**Sus scrofa CDC42EP4 (CDC42 effector protein 4)**

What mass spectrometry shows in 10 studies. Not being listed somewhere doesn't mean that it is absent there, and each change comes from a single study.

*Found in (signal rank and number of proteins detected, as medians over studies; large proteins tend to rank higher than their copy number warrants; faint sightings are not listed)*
cerebral cortex  no. 1600 of 4600 (1 study)
pancreatic ductal organoids  no. 3400 of 8300 (1 study)
liver  no. 2900 of 5600 (1 study)
caudate nucleus  no. 2800 of 5100 (1 study)
pancreas  no. 3200 of 6500 (2 studies, 2800 to 3600)
endometrium  no. 2900 of 5100 (1 study)
longissimus dorsi muscle  no. 2900 of 5100 (1 study)
granulosa cells  no. 2900 of 4300 (1 study)
lung  no. 3200 of 4600 (1 study)
anterior pituitary cells  no. 4200 of 6400 (1 study)

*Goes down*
6 months vs 0 months old, large-body Lijiang pigs — longissimus dorsi muscle of large-body Lijiang pigs — quantified only in large 0 mo (n=3)
6 months vs 0 months old, small-body Lijiang pigs — longissimus dorsi muscle of small-body Lijiang pigs — quantified only in small 0 mo (n=3)